Title: Q39828 (Dynamin-related protein 5A), Glycine max

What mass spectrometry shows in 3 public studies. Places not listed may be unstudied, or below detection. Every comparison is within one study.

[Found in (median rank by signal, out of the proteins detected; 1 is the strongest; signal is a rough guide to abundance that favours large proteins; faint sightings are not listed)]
leaf — #1200 of 1900 (1 study)
seed — #2100 of 3500 (1 study)

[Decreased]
roots including hypocotyl of 4-day-old soybean seedlings, flooding-tolerant mutant line | flooding (2 days) vs non-flooded, in mutant line | 1.7x (n=3)